**EH domain containing 4 (EHD4), Bos taurus**

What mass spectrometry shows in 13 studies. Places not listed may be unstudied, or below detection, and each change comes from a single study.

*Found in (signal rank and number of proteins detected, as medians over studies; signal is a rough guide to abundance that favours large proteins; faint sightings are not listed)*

kidney	no. 310 of 5200 (1 study)
myoblasts	no. 700 of 4800 (1 study)
anterior pituitary	no. 690 of 3800 (1 study)
MDBK cells (Bos taurus with Caprine alphaherpesvirus 1)	no. 650 of 3100 (1 study)
MDBK cells	no. 760 of 3100 (1 study)
arcuate nucleus	no. 990 of 4300 (1 study)
rumen epithelium	no. 1000 of 3000 (1 study)
peripheral blood lymphocytes	no. 830 of 1900 (1 study)
granulosa cells	no. 1400 of 4100 (1 study)
blastocyst	no. 1100 of 2000 (1 study)
submandibular gland	no. 1800 of 3100 (1 study)
testis	no. 2700 of 4400 (1 study)

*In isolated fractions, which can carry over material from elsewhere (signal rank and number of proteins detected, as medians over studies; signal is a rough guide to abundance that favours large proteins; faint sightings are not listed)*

heart, mitochondria	no. 670 of 3500 (1 study)

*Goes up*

estrous cycle day 8-12 vs day 5-7 — corpus luteum of German Fleckvieh dairy cows — 2.7× (n=8)

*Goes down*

pregnancy month >7 vs month 1-2 — corpus luteum of German Fleckvieh dairy cows — 2.8× (n=8)
conventional differentiation medium vs undifferentiated myoblasts in myoblast medium — primary bovine myoblast lines derived from skeletal muscle and expanded in culture — 2.3× (n=2)
pokeweed mitogen (48 h) vs unstimulated, in BNP immune deviant cows — peripheral blood lymphocytes of cows whose calves had bovine neonatal pancytopenia (immune deviant phenotype) — 9.1× (n=2)